Serum lipids in whole-body Slc25a45 knockout mice after cold exposure

SLC25A45 is a mitochondrial carrier that imports trimethyllysine into mitochondria, the first step of de novo carnitine synthesis. Carnitine is needed to move long-chain fatty acids into mitochondria for oxidation, a fuel switch that matters during cold adaptation. Whole-body knockout mice and littermate controls were kept at 6 °C for 72 hours before serum was collected for positive-mode lipidomics.

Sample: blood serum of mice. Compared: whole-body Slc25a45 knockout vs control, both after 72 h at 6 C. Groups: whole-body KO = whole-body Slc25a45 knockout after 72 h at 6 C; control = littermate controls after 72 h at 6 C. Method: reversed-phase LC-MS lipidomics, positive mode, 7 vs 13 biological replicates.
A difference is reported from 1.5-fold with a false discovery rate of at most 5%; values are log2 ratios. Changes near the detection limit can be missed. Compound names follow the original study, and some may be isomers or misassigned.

Of 21 compounds tested, 3 were higher and 4 lower in “whole-body KO” than in “control”.

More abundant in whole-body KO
metabolite	log2 fold change	replicates agreeing	q
PC 40:5	+0.9	7/7	0.02
LPC 20:0	+0.8	7/7	0.02
PC 38:2	+0.6	7/7	0.02

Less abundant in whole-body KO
name	log2 fold change	replicates agreeing	q
CAR 14:0	-1.0	7/7	0.02
CAR 14:1	-0.8	7/7	0.02
Sphinganine 16:0	-0.8	6/7	0.04
SPH 16:2;O2	-0.6	7/7	0.02

The long-chain acylcarnitines CAR 14:0 and CAR 14:1 fall about twofold in knockout serum, which fits a shortage of carnitine available to carry fatty acids. Two phosphatidylcholines and a lysophosphatidylcholine rise modestly, while two sphingoid bases fall. The comparison covers only a small panel of lipids, so it gives no picture of the serum lipidome as a whole.